== Saccharomyces cerevisiae YGL041W-A Uncharacterized protein YGL041W-A, mitochondrial [P0C5N3] ==

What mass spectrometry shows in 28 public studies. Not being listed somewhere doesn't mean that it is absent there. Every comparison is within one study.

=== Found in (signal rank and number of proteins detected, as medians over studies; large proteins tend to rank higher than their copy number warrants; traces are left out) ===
colonies | no. 710 of 2500 (1 study)
cultured cells | no. 2100 of 3800 (24 studies, middle half 1600 to 2400)

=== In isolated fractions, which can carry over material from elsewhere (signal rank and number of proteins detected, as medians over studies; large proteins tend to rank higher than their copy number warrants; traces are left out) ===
cultured cells, mitochondria | no. 540 of 2800 (3 studies, 250 to 690)
cultured cells, 3,000 g pellet | no. 1100 of 3900 (1 study)

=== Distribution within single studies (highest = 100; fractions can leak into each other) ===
fractions of cultured cells: 3,000 g pellet 100, 1,000 g pellet 80, 6,000 g pellet 19

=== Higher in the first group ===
desiccated and rehydrated soluble fraction vs total lysate [clarified lysate of Saccharomyces cerevisiae BY4742 cells from log-phase culture]: 1.5× (n=3)